== RANBP3 (RAN binding protein 3) in Bos taurus [A0A3Q1LX08] ==

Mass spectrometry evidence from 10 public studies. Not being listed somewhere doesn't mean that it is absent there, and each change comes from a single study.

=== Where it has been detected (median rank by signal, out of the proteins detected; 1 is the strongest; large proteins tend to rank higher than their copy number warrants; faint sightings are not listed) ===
- testis | #1300 of 4400 (1 study)
- submandibular gland | #1600 of 3100 (1 study)
- anterior pituitary | #1800 of 3800 (1 study)
- arcuate nucleus | #2100 of 4300 (1 study)
- rumen epithelium | #1900 of 3000 (1 study)
- myoblasts | #2500 of 4800 (1 study)
- kidney | #2800 of 5200 (1 study)
- MDBK cells (Bos taurus with Caprine alphaherpesvirus 1) | #2200 of 3100 (1 study)
- MDBK cells | #2200 of 3100 (1 study)
- granulosa cells | #2600 of 4100 (1 study)

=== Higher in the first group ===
- estrous cycle day 8-12 vs day 5-7 — corpus luteum of German Fleckvieh dairy cows — 1.6× (n=8)